# Coq2 (4-hydroxybenzoate polyprenyltransferase, mitochondrial) in Rattus norvegicus [Q499N4]

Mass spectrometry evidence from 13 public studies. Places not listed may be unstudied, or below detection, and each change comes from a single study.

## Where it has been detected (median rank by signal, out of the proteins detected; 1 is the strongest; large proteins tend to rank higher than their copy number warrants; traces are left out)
- heart left ventricle | no. 1400 of 3400 (1 study)
- kidney tubules | no. 2500 of 5900 (1 study)
- INS-1E cells | no. 3300 of 10000 (1 study)
- heart | no. 2700 of 5500 (4 studies, 2000 to 3300)
- kidney | no. 4200 of 7600 (2 studies, 3900 to 4400)
- left ventricle | no. 3700 of 5400 (1 study)
- glomerulus | no. 4000 of 6200 (1 study)
- hippocampus | no. 5500 of 8500 (2 studies, 5200 to 5700)

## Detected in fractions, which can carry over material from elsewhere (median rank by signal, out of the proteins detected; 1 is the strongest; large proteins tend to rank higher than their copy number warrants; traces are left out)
- INS-1E cells, membranes | no. 1700 of 9300 (1 study)
- INS-1E cells, nucleus | no. 2400 of 9300 (1 study)

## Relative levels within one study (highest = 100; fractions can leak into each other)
- fractions of INS-1E cells: membranes 100, nucleus 54, whole 37

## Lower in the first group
- 3 days of differentiation vs undifferentiated myoblasts, in membrane-enriched fraction of rat L6 myoblast cell line differentiated into myotubes: 1.5× (n=3)
- 7-day myotubes vs undifferentiated myoblasts, in membrane-enriched fraction of rat L6 myoblast cell line differentiated into myotubes: 2.3× (n=3)
- Tbx18 transduction vs GFP transduction, in neonatal rat ventricular myocytes in culture: 1.4× (n=5)

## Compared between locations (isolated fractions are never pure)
- membrane fraction vs total lysate, in Rattus norvegicus INS-1E cells: 2× higher (n=3)
- tubules vs glomeruli, after ex vivo perifusion, in Rattus norvegicus: 3.5× higher (n=3)